SIGLEC1 – Sialoadhesin, Homo sapiens

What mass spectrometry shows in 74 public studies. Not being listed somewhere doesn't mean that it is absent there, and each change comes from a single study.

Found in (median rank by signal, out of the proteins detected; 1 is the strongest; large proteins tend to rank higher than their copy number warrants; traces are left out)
* pleura: no. 330 of 5500 (1 study)
* femoral artery: no. 370 of 3600 (1 study)
* vertebra bone marrow: no. 740 of 5400 (1 study)
* pelvis bone marrow: no. 750 of 5500 (1 study)
* monocyte-derived macrophages: no. 810 of 4300 (5 studies, 440 to 2000)
* thoracic aorta: no. 1100 of 6800 (1 study)
* skull bone marrow: no. 900 of 4300 (1 study)
* macrophages: no. 920 of 3600 (2 studies, 640 to 1200)
* synovial membrane: no. 1500 of 7000 (1 study)
* vertebra: no. 1400 of 5700 (1 study)
* skull: no. 1300 of 4200 (2 studies, 1200 to 1300)
* pelvis: no. 1400 of 5400 (1 study)
* bronchoalveolar lavage fluid: no. 1500 of 4600 (1 study)
* iPSC-derived macrophages: no. 1900 of 7200 (2 studies, 1400 to 2300)
* urine: no. 1100 of 2000 (3 studies, 660 to 1200)
* head and neck squamous cell carcinoma tumor: no. 2300 of 9200 (1 study)
* intestine: no. 1300 of 2600 (1 study)
* placental villi (Homo sapiens with Zika virus): no. 1500 of 3200 (1 study)
* visceral adipose tissue: no. 1400 of 2400 (2 studies, 1300 to 1500)
* placental villi: no. 1800 of 3200 (1 study)
* melanoma: no. 2600 of 6100 (2 studies, 1800 to 3400)
* carotid atherosclerotic plaque: no. 2200 of 4400 (1 study)
* iPSC-derived microglia: no. 1700 of 2600 (2 studies, 1500 to 2000)
* skin: no. 2600 of 5400 (1 study)
* breast tumor: no. 2800 of 5800 (2 studies, 2700 to 2900)
* breast: no. 3200 of 7300 (1 study)
* lung: no. 3500 of 8800 (3 studies, 2800 to 3700)
* colon: no. 2600 of 4800 (1 study)
* nasal mucosa: no. 2500 of 4000 (1 study)
* pancreas: no. 3200 of 6200 (1 study)
* metastatic pancreatic ductal adenocarcinoma tumor: no. 3400 of 7000 (1 study)
* microglia: no. 3500 of 7200 (1 study)
* aortic valve: no. 2600 of 3800 (1 study)
* craniopharyngioma: no. 3100 of 5300 (1 study)
* subcutaneous adipose tissue: no. 3000 of 4800 (2 studies, 2300 to 3800)
* liver: no. 3100 of 4900 (7 studies, 2000 to 4200)
* colon organoids: no. 3800 of 7400 (1 study)
* adrenal gland: no. 3800 of 6900 (2 studies, 3400 to 4100)
* lung tumor: no. 3600 of 5800 (2 studies, 3000 to 4200)
* ovarian tumor: no. 4200 of 7300 (1 study)
* peripheral blood leukemia cells: no. 3700 of 5500 (1 study)
* KCNR cells: no. 6000 of 8700 (1 study)
* colorectal tumor: no. 6800 of 10000 (1 study)

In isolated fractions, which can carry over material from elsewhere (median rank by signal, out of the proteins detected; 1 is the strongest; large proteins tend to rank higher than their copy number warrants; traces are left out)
* plasma cells, cell surface: no. 450 of 3500 (1 study)
* cerebral cortex, microvessels: no. 1200 of 6100 (1 study)

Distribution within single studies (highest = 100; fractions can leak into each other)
* Kupffer cells 100, liver sinusoidal endothelial cells 1
* adipocytes 100, white adipose tissue 80, stromal vascular fraction 23

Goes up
* TGS1 knockdown vs control shRNA, in human acute myeloid leukaemia cells: 1.6x (n=3)
* hESC-macrophage engraftment vs no macrophages, day 3, in engineered cardiac microtissues from human embryonic stem cell-derived cardiomyocytes and fibroblasts: 4.1x (n=7)
* differentiated cells vs stem cells, in differentiated epithelial cells of human colon organoids grown in vitro vs stem cells of human colon organoids grown in vitro: 1.6x (n=3)
* radioresistant vs parental (radiosensitive), in human MDA-MB-231 triple-negative breast cancer cells: 1.9x (n=3)
* interferon alpha (10 ng/mL, 16 h) vs untreated, in human THP-1 monocytic cells: 3.9x (n=3)
* 40 nM bis-HTE-dd-cGAMP for 18 h vs untreated, in human THP-1 monocytic cells: 13x (n=4)
* M1-like polarization (IFN-gamma + LPS) vs M0 macrophages, in PMA-differentiated human THP-1 macrophages: 3.6x (n=3)

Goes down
* adrenocortical tumour vs normal adrenal tissue, in adrenal gland tissue from children: 1.7x (n=32)
* triple-negative breast tumor vs matched adjacent non-tumor tissue, in surgically resected breast tissue from patients with triple-negative breast cancer: 2.6x (n=9)
* colon tumour vs non-tumour mucosa, in extracellular vesicles isolated from the interstitium of human colon tissue: 3x (n=10)
* hepatocellular carcinoma tumor vs adjacent non-tumor tissue, in liver tissue from patients with hepatocellular carcinoma: 3x (n=124)
* hepatocellular carcinoma tumor vs matched adjacent non-tumor tissue, in liver tissue of hepatocellular carcinoma patients: 2.5x (n=8)
* interleukin-4 (M2a polarisation) vs M-CSF-only control, in surface proteins of human monocyte-derived macrophages differentiated in culture from CD14+ blood monocytes: 4.1x (n=2)

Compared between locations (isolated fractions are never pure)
* primary adipocytes vs stromal vascular fraction, in Homo sapiens: 3.2x higher (n=7)
* immune-enriched vs tumor-enriched cellular neighborhood, in archival FFPE triple-negative breast cancer tissue, laser-microdissected cellular neighborhoods: 13x higher (n=4)
* subacromial bursa vs supraspinatus tendon, in Homo sapiens: 1.8x higher (n=7)